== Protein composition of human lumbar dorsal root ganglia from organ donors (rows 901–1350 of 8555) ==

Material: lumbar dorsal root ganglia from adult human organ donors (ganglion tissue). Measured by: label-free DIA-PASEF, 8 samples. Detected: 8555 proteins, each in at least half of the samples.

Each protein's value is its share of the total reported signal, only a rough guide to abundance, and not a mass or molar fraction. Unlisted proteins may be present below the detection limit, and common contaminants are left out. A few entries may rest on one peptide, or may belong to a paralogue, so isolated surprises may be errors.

901. ANPEP [P15144]; 190 ppm
902. FGL2 [Q14314]; 190 ppm
903. UQCRC2 [P22695]; 190 ppm
904. MAOA [P21397]; 190 ppm
905. FMOD [Q06828]; 190 ppm
906. PSAT1 [Q9Y617]; 190 ppm
907. SNCA [P37840]; 190 ppm
908. EIF1AX [P47813]; 190 ppm
909. SNX1 [Q13596]; 190 ppm
910. C4BPA [P04003]; 190 ppm
911. NDUFS1 [P28331]; 190 ppm
912. USO1 [O60763]; 190 ppm
913. RBP4 [P02753]; 190 ppm
914. CHCHD3 [Q9NX63]; 190 ppm
915. NME2P1 [O60361]; 190 ppm
916. DMD [P11532]; 190 ppm
917. CPT1A [P50416]; 190 ppm
918. DLAT [P10515]; 190 ppm
919. RAD23B [P54727]; 190 ppm
920. CAPG [P40121]; 190 ppm
921. GARS1 [P41250]; 180 ppm
922. TST [Q16762]; 180 ppm
923. NDUFA10 [O95299]; 180 ppm
924. UBE2V2 [Q15819]; 180 ppm
925. EPB41 [P11171]; 180 ppm
926. WFS1 [O76024]; 180 ppm
927. CA2 [P00918]; 180 ppm
928. DECR1 [Q16698]; 180 ppm
929. OXCT1 [P55809]; 180 ppm
930. CPPED1 [Q9BRF8]; 180 ppm
931. MECP2 [P51608]; 180 ppm
932. FKBP5 [Q13451]; 180 ppm
933. THY1 [P04216]; 180 ppm
934. ALMS1 [Q8TCU4]; 180 ppm
935. EMD [P50402]; 180 ppm
936. STAT1 [P42224]; 180 ppm
937. RPL24 [P83731]; 180 ppm
938. FXYD1 [O00168]; 180 ppm
939. CFI [P05156]; 180 ppm
940. MAPRE3 [Q9UPY8]; 180 ppm
941. KARS1 [Q15046]; 180 ppm
942. AEBP1 [Q8IUX7]; 180 ppm
943. COPB2 [P35606]; 180 ppm
944. PSMC3 [P17980]; 180 ppm
945. STBD1 [O95210]; 180 ppm
946. ANXA11 [P50995]; 180 ppm
947. TNS3 [Q68CZ2]; 180 ppm
948. PAPLN [O95428]; 180 ppm
949. PDHB [P11177]; 180 ppm
950. MYH14 [Q7Z406]; 180 ppm
951. ATP6V0A1 [Q93050]; 180 ppm
952. U2AF1 [Q01081]; 180 ppm
953. ALDH4A1 [P30038]; 180 ppm
954. IGHG3 [P01860]; 180 ppm
955. TOLLIP [Q9H0E2]; 180 ppm
956. ATP5PB [P24539]; 180 ppm
957. CAPS [Q13938]; 180 ppm
958. PGM1 [P36871]; 180 ppm
959. SGCD [Q92629]; 180 ppm
960. RBBP4 [Q09028]; 180 ppm
961. ATP6V1B2 [P21281]; 180 ppm
962. ASPA [P45381]; 180 ppm
963. LTBP2 [Q14767]; 180 ppm
964. FCGBP [Q9Y6R7]; 180 ppm
965. AHCYL1 [O43865]; 180 ppm
966. PTGES3 [Q15185]; 180 ppm
967. NEGR1 [Q7Z3B1]; 170 ppm
968. TECR [Q9NZ01]; 170 ppm
969. RTCB [Q9Y3I0]; 170 ppm
970. EML5 [Q05BV3]; 170 ppm, detected in 6 of 8
971. DNPEP [Q9ULA0]; 170 ppm
972. INF2 [Q27J81]; 170 ppm
973. NSF [P46459]; 170 ppm
974. PDLIM7 [Q9NR12]; 170 ppm
975. ECHDC1 [Q9NTX5]; 170 ppm
976. STT3B [Q8TCJ2]; 170 ppm
977. NIBAN2 [Q96TA1]; 170 ppm
978. NDUFS8 [O00217]; 170 ppm
979. PPA2 [Q9H2U2]; 170 ppm
980. DAD1 [P61803]; 170 ppm
981. PCBD1 [P61457]; 170 ppm
982. FLOT1 [O75955]; 170 ppm
983. PGM2 [Q96G03]; 170 ppm
984. XRCC5 [P13010]; 170 ppm
985. SERPINH1 [P50454]; 170 ppm
986. SDHB [P21912]; 170 ppm
987. EIF3C [Q99613]; 170 ppm
988. GALK1 [P51570]; 170 ppm
989. CYFIP1 [Q7L576]; 170 ppm
990. TSPO; 170 ppm
991. PRAF2 [O60831]; 170 ppm
992. AUH [Q13825]; 170 ppm
993. LMAN2 [Q12907]; 170 ppm
994. GNAQ [P50148]; 170 ppm
995. ANP32B [Q92688]; 170 ppm
996. ATP1B3 [P54709]; 170 ppm
997. HSP90AB4P [Q58FF6]; 170 ppm
998. TLN2 [Q9Y4G6]; 170 ppm
999. NACA; 170 ppm
1000. FUNDC2 [Q9BWH2]; 170 ppm
1001. PTGR1 [Q14914]; 170 ppm
1002. SSR1 [P43307]; 170 ppm
1003. CAMK2B [Q13554]; 170 ppm
1004. PSMB6 [P28072]; 170 ppm
1005. TES [Q9UGI8]; 170 ppm
1006. NES [P48681]; 170 ppm
1007. AKR1C3 [P42330]; 170 ppm
1008. PTMS [P20962]; 170 ppm
1009. GOT1 [P17174]; 170 ppm
1010. EIF3A [Q14152]; 170 ppm
1011. WBP2 [Q969T9]; 170 ppm
1012. ATP2B1 [P20020]; 170 ppm
1013. MTHFD1 [P11586]; 170 ppm
1014. ITIH3 [Q06033]; 170 ppm
1015. CFHR1 [Q03591]; 170 ppm
1016. AKR1E2 [Q96JD6]; 170 ppm
1017. UGGT1 [Q9NYU2]; 170 ppm
1018. KIF5A [Q12840]; 170 ppm
1019. MGST3 [O14880]; 170 ppm
1020. ATP1A2 [P50993]; 170 ppm
1021. IGHV4-34 [P06331]; 170 ppm
1022. IGKV2-28 [A0A075B6P5]; 170 ppm
1023. DYNC1I2 [Q13409]; 170 ppm
1024. DDX1 [Q92499]; 160 ppm
1025. TMX4 [Q9H1E5]; 160 ppm
1026. TMOD2 [Q9NZR1]; 160 ppm
1027. SSB [P05455]; 160 ppm
1028. NAMPT [P43490]; 160 ppm
1029. NFIA [Q12857]; 160 ppm
1030. PYGL [P06737]; 160 ppm
1031. SORD [Q00796]; 160 ppm
1032. NDUFB10 [O96000]; 160 ppm
1033. CHL1 [O00533]; 160 ppm
1034. ARCN1 [P48444]; 160 ppm
1035. MT-ATP6 [P00846]; 160 ppm
1036. GPNMB [Q14956]; 160 ppm
1037. STEAP4 [Q687X5]; 160 ppm
1038. NAPB [Q9H115]; 160 ppm
1039. CARS1 [P49589]; 160 ppm
1040. BDH2 [Q9BUT1]; 160 ppm
1041. PPP3CA [Q08209]; 160 ppm
1042. ASPH [Q12797]; 160 ppm
1043. EIF3K [Q9UBQ5]; 160 ppm
1044. GGH [Q92820]; 160 ppm
1045. SNTB2 [Q13425]; 160 ppm
1046. EIF3E [P60228]; 160 ppm
1047. PHGDH [O43175]; 160 ppm
1048. IDH3A [P50213]; 160 ppm
1049. PLS3 [P13797]; 160 ppm
1050. RAB13 [P51153]; 160 ppm
1051. TPD52L2 [O43399]; 160 ppm
1052. ARL3 [P36405]; 160 ppm
1053. OAT [P04181]; 160 ppm
1054. IGKV3D-20 [A0A0C4DH25]; 160 ppm
1055. PRKDC [P78527]; 160 ppm
1056. TJP1 [Q07157]; 160 ppm
1057. STX7 [O15400]; 160 ppm
1058. LRPPRC [P42704]; 160 ppm
1059. DCXR [Q7Z4W1]; 160 ppm
1060. CHMP4B [Q9H444]; 160 ppm
1061. QARS1 [P47897]; 160 ppm
1062. LRP1 [Q07954]; 160 ppm
1063. PRKACA [P17612]; 160 ppm
1064. MATR3 [P43243]; 160 ppm
1065. PRKAR2A [P13861]; 160 ppm
1066. PSMA3 [P25788]; 160 ppm
1067. TMSB4X [P62328]; 160 ppm
1068. MAPT [P10636]; 160 ppm
1069. SEC31A [O94979]; 160 ppm
1070. TMX1 [Q9H3N1]; 160 ppm
1071. KRT7 [P08729]; 160 ppm
1072. MAPRE1 [Q15691]; 160 ppm
1073. MYDGF [Q969H8]; 160 ppm
1074. NIPSNAP3A [Q9UFN0]; 160 ppm
1075. MTCH2 [Q9Y6C9]; 160 ppm
1076. GNA13 [Q14344]; 160 ppm
1077. COL4A3 [Q01955]; 160 ppm
1078. STOML2 [Q9UJZ1]; 160 ppm
1079. NOD1 [Q9Y239]; 160 ppm
1080. ACSL3 [O95573]; 160 ppm
1081. APOA4 [P06727]; 160 ppm
1082. PSME2 [Q9UL46]; 150 ppm
1083. NUDC [Q9Y266]; 150 ppm
1084. HEBP2 [Q9Y5Z4]; 150 ppm
1085. LIMS1 [P48059]; 150 ppm
1086. C8A [P07357]; 150 ppm
1087. IARS2 [Q9NSE4]; 150 ppm
1088. KHSRP [Q92945]; 150 ppm
1089. AKR1C2 [P52895]; 150 ppm
1090. OCIAD1 [Q9NX40]; 150 ppm
1091. HSPA4 [P34932]; 150 ppm
1092. GPD1L [Q8N335]; 150 ppm
1093. DBNL [Q9UJU6]; 150 ppm
1094. SVIP [Q8NHG7]; 150 ppm
1095. HMGA1 [P17096]; 150 ppm
1096. NGFR [P08138]; 150 ppm
1097. MAP2K1 [Q02750]; 150 ppm
1098. COX7A2 [P14406]; 150 ppm
1099. SRP14 [P37108]; 150 ppm
1100. MAPRE2 [Q15555]; 150 ppm
1101. MESD [Q14696]; 150 ppm
1102. RPL18A [Q02543]; 150 ppm
1103. SORBS3 [O60504]; 150 ppm
1104. ATL1 [Q8WXF7]; 150 ppm
1105. GIMAP4 [Q9NUV9]; 150 ppm
1106. ATP2A2 [P16615]; 150 ppm
1107. FER1L4; 150 ppm
1108. C1QB [P02746]; 150 ppm
1109. APOL2 [Q9BQE5]; 150 ppm
1110. SERBP1 [Q8NC51]; 150 ppm
1111. SNX5 [Q9Y5X3]; 150 ppm
1112. CCDC154 [A6NI56]; 150 ppm, detected in 4 of 8
1113. MYADM [Q96S97]; 150 ppm
1114. CST3 [P01034]; 150 ppm
1115. IFITM2 [Q01629]; 150 ppm
1116. SNX3 [O60493]; 150 ppm
1117. CD81 [P60033]; 150 ppm
1118. POTEJ [P0CG39]; 150 ppm
1119. FKBP4 [Q02790]; 150 ppm
1120. HCLS1 [P14317]; 150 ppm
1121. NDUFV1 [P49821]; 150 ppm
1122. GLS [O94925]; 150 ppm
1123. HNRNPA0 [Q13151]; 150 ppm
1124. EIF4E [P06730]; 150 ppm
1125. PSMD1 [Q99460]; 150 ppm
1126. MARCKSL1 [P49006]; 150 ppm
1127. MLEC [Q14165]; 150 ppm
1128. PALM [O75781]; 150 ppm
1129. CAMK2D [Q13557]; 150 ppm
1130. IGKV2-30 [P06310]; 150 ppm, detected in 7 of 8
1131. ITGA1 [P56199]; 150 ppm
1132. PPP2CB [P62714]; 150 ppm
1133. SNRPG [P62308]; 150 ppm
1134. CYB5A [P00167]; 150 ppm
1135. SFXN3 [Q9BWM7]; 140 ppm
1136. ATAD1 [Q8NBU5]; 140 ppm
1137. ACOT1 [Q86TX2]; 140 ppm
1138. ATP5IF1 [Q9UII2]; 140 ppm
1139. SUN2 [Q9UH99]; 140 ppm
1140. NAP1L4 [Q99733]; 140 ppm
1141. LNPK [Q9C0E8]; 140 ppm
1142. LAMTOR3 [Q9UHA4]; 140 ppm
1143. EIF6 [P56537]; 140 ppm
1144. COPG1 [Q9Y678]; 140 ppm
1145. CCDC92 [Q53HC0]; 140 ppm
1146. TMEM33 [P57088]; 140 ppm
1147. PSMC5 [P62195]; 140 ppm
1148. RUVBL2 [Q9Y230]; 140 ppm
1149. COPB1 [P53618]; 140 ppm
1150. HSD17B4 [P51659]; 140 ppm
1151. PSMB2 [P49721]; 140 ppm
1152. LTA4H [P09960]; 140 ppm
1153. LSM4 [Q9Y4Z0]; 140 ppm
1154. ARPC1B [O15143]; 140 ppm
1155. GMFB [P60983]; 140 ppm
1156. DTNB [O60941]; 140 ppm
1157. HAGH [Q16775]; 140 ppm
1158. CUTA [O60888]; 140 ppm
1159. ABI3BP [Q7Z7G0]; 140 ppm
1160. CNTN1 [Q12860]; 140 ppm
1161. CPNE6 [O95741]; 140 ppm
1162. COL21A1 [Q96P44]; 140 ppm
1163. PPP1R7 [Q15435]; 140 ppm
1164. MPST [P25325]; 140 ppm
1165. TYMP [P19971]; 140 ppm
1166. AP2S1 [P53680]; 140 ppm
1167. GHITM [Q9H3K2]; 140 ppm
1168. S100A13 [Q99584]; 140 ppm
1169. TMOD1 [P28289]; 140 ppm
1170. CDH1 [P12830]; 140 ppm
1171. RPLP2 [P05387]; 140 ppm
1172. RAP1B [P61224]; 140 ppm
1173. STT3A [P46977]; 140 ppm
1174. DDB1 [Q16531]; 140 ppm
1175. GPC1 [P35052]; 140 ppm
1176. UTRN [P46939]; 140 ppm
1177. TGM2 [P21980]; 140 ppm
1178. H2BE1; 140 ppm
1179. RPL23 [P62829]; 140 ppm
1180. SNTB1 [Q13884]; 140 ppm
1181. AIMP1 [Q12904]; 140 ppm
1182. SLC25A11 [Q02978]; 140 ppm
1183. EMILIN3 [Q9NT22]; 140 ppm
1184. NCDN [Q9UBB6]; 140 ppm
1185. ADGB [Q8N7X0]; 140 ppm, detected in 4 of 8
1186. MAG [P20916]; 140 ppm
1187. LBP [P18428]; 140 ppm
1188. PSIP1 [O75475]; 140 ppm
1189. ARHGAP1 [Q07960]; 140 ppm
1190. API5 [Q9BZZ5]; 140 ppm
1191. HARS1 [P12081]; 140 ppm
1192. SEPTIN4 [O43236]; 140 ppm
1193. IGFBP7 [Q16270]; 140 ppm
1194. NDUFB3 [O43676]; 130 ppm
1195. LRRC47 [Q8N1G4]; 130 ppm
1196. ALPL [P05186]; 130 ppm
1197. LMAN1 [P49257]; 130 ppm
1198. NIPSNAP2 [O75323]; 130 ppm
1199. ATL3 [Q6DD88]; 130 ppm
1200. NUCB1 [Q02818]; 130 ppm
1201. ATP6V1E1 [P36543]; 130 ppm
1202. BIN1 [O00499]; 130 ppm
1203. HSP90AB2P [Q58FF8]; 130 ppm
1204. SACM1L [Q9NTJ5]; 130 ppm
1205. SPCS2 [Q15005]; 130 ppm
1206. SCP2 [P22307]; 130 ppm
1207. RPS24 [P62847]; 130 ppm
1208. MYH3 [P11055]; 130 ppm, detected in 4 of 8
1209. PSMB1 [P20618]; 130 ppm
1210. HBD [P02042]; 130 ppm
1211. IDH3B [O43837]; 130 ppm
1212. MCAM [P43121]; 130 ppm
1213. SGCB [Q16585]; 130 ppm
1214. LPAR1 [Q92633]; 130 ppm
1215. SUGT1 [Q9Y2Z0]; 130 ppm
1216. ITIH5 [Q86UX2]; 130 ppm
1217. ACP1 [P24666]; 130 ppm
1218. MNDA [P41218]; 130 ppm
1219. PRNP; 130 ppm
1220. TMX3 [Q96JJ7]; 130 ppm
1221. MAML1 [Q92585]; 130 ppm
1222. FLOT2 [Q14254]; 130 ppm
1223. HEPACAM [Q14CZ8]; 130 ppm
1224. HIBADH [P31937]; 130 ppm
1225. EIF3L [Q9Y262]; 130 ppm
1226. EIF3G [O75821]; 130 ppm
1227. LARS1 [Q9P2J5]; 130 ppm
1228. ELAVL4 [P26378]; 130 ppm
1229. RAP2A [P10114]; 130 ppm
1230. CYGB [Q8WWM9]; 130 ppm
1231. U2AF2 [P26368]; 130 ppm
1232. RHOG [P84095]; 130 ppm
1233. PSMD3 [O43242]; 130 ppm
1234. CSE1L [P55060]; 130 ppm
1235. PDCD6 [O75340]; 130 ppm
1236. H1-3 [P16402]; 130 ppm
1237. ARAP1 [Q96P48]; 130 ppm
1238. GSR [P00390]; 130 ppm
1239. COPE [O14579]; 130 ppm
1240. CIRBP [Q14011]; 130 ppm
1241. USF3 [Q68DE3]; 130 ppm, detected in 5 of 8
1242. C2 [P06681]; 130 ppm
1243. SNX2 [O60749]; 130 ppm
1244. ACSL1 [P33121]; 130 ppm
1245. IDH2 [P48735]; 130 ppm
1246. GGT5 [P36269]; 130 ppm
1247. PSMC2 [P35998]; 130 ppm
1248. TMEM245 [Q9H330]; 130 ppm
1249. HEXB [P07686]; 130 ppm
1250. LRRC59 [Q96AG4]; 130 ppm
1251. ELOC [Q15369]; 130 ppm
1252. EHD3 [Q9NZN3]; 130 ppm
1253. SEPTIN10 [Q9P0V9]; 130 ppm
1254. VPS29 [Q9UBQ0]; 130 ppm
1255. PHKA2 [P46019]; 130 ppm
1256. KTN1 [Q86UP2]; 130 ppm
1257. CBR3 [O75828]; 130 ppm
1258. PSMB3 [P49720]; 130 ppm
1259. MOGS [Q13724]; 130 ppm
1260. CDIPT [O14735]; 120 ppm
1261. ILF2 [Q12905]; 120 ppm
1262. DYNC1LI1 [Q9Y6G9]; 120 ppm
1263. CD151 [P48509]; 120 ppm
1264. AQP1 [P29972]; 120 ppm
1265. PRPSAP1 [Q14558]; 120 ppm
1266. CAB39 [Q9Y376]; 120 ppm
1267. UBE2L3 [P68036]; 120 ppm
1268. IGHV3-49 [A0A0A0MS15]; 120 ppm
1269. AIFM1 [O95831]; 120 ppm
1270. PSMD13 [Q9UNM6]; 120 ppm
1271. HMGN4 [O00479]; 120 ppm
1272. CSDE1 [O75534]; 120 ppm
1273. UFL1 [O94874]; 120 ppm
1274. UBE2M [P61081]; 120 ppm
1275. SLC25A12 [O75746]; 120 ppm
1276. PSMC4 [P43686]; 120 ppm
1277. SF3B3 [Q15393]; 120 ppm
1278. PITPNA [Q00169]; 120 ppm
1279. ACO1 [P21399]; 120 ppm
1280. BSCL2 [Q96G97]; 120 ppm
1281. PTPA [Q15257]; 120 ppm
1282. SEC23A [Q15436]; 120 ppm
1283. RALY [Q9UKM9]; 120 ppm
1284. PSMD6 [Q15008]; 120 ppm
1285. QKI [Q96PU8]; 120 ppm
1286. C1QBP [Q07021]; 120 ppm
1287. KIF21A [Q7Z4S6]; 120 ppm
1288. NOP58 [Q9Y2X3]; 120 ppm
1289. TARS1 [P26639]; 120 ppm
1290. PSMC6 [P62333]; 120 ppm
1291. CD99 [P14209]; 120 ppm
1292. PREP [P48147]; 120 ppm
1293. SLC9A3R1; 120 ppm
1294. IMPA1 [P29218]; 120 ppm
1295. PLXDC2 [Q6UX71]; 120 ppm
1296. PDLIM4 [P50479]; 120 ppm
1297. CTNND1 [O60716]; 120 ppm
1298. MAP3K3 [Q99759]; 120 ppm
1299. LHPP [Q9H008]; 120 ppm
1300. HNRNPUL2 [Q1KMD3]; 120 ppm
1301. AP2A2 [O94973]; 120 ppm
1302. SIAE [Q9HAT2]; 120 ppm
1303. F9 [P00740]; 120 ppm
1304. CORO2B [Q9UQ03]; 120 ppm
1305. PSMB9 [P28065]; 120 ppm
1306. GBP1 [P32455]; 120 ppm
1307. CRIP2 [P52943]; 120 ppm
1308. ECI1 [P42126]; 120 ppm
1309. DNM2 [P50570]; 120 ppm
1310. ETHE1 [O95571]; 120 ppm
1311. TOM1L2 [Q6ZVM7]; 120 ppm
1312. NSFL1C [Q9UNZ2]; 120 ppm
1313. RNPS1 [Q15287]; 120 ppm
1314. SLC25A24 [Q6NUK1]; 120 ppm
1315. RHEB [Q15382]; 120 ppm
1316. EIF2S1 [P05198]; 120 ppm
1317. TMED2 [Q15363]; 120 ppm
1318. TXNRD1 [Q16881]; 120 ppm
1319. EEA1 [Q15075]; 120 ppm
1320. EFEMP1 [Q12805]; 120 ppm
1321. BROX [Q5VW32]; 120 ppm
1322. CLTA [P09496]; 120 ppm
1323. CMPK1 [P30085]; 120 ppm
1324. JTB [O76095]; 120 ppm
1325. STX12 [Q86Y82]; 120 ppm
1326. DYNLL2 [Q96FJ2]; 120 ppm
1327. ACOT13 [Q9NPJ3]; 120 ppm
1328. LTBP4 [Q8N2S1]; 120 ppm
1329. EIF5 [P55010]; 120 ppm
1330. ZYX [Q15942]; 120 ppm
1331. PSMD11 [O00231]; 120 ppm
1332. ELAVL1 [Q15717]; 120 ppm
1333. EIF4G1 [Q04637]; 120 ppm
1334. YARS1 [P54577]; 120 ppm
1335. CTNNB1 [P35222]; 120 ppm
1336. SLC25A20 [O43772]; 120 ppm
1337. NDUFA11 [Q86Y39]; 120 ppm
1338. ALAD [P13716]; 120 ppm
1339. FBLN1 [P23142]; 120 ppm
1340. SRPX2 [O60687]; 120 ppm
1341. NUTF2 [P61970]; 120 ppm
1342. SEPTIN8 [Q92599]; 110 ppm
1343. ALDH1A2 [O94788]; 110 ppm
1344. NARS1 [O43776]; 110 ppm
1345. FABP4 [P15090]; 110 ppm
1346. STXBP3 [O00186]; 110 ppm
1347. C6 [P13671]; 110 ppm
1348. RCN1 [Q15293]; 110 ppm
1349. UQCRQ [O14949]; 110 ppm
1350. SYNPO [Q8N3V7]; 110 ppm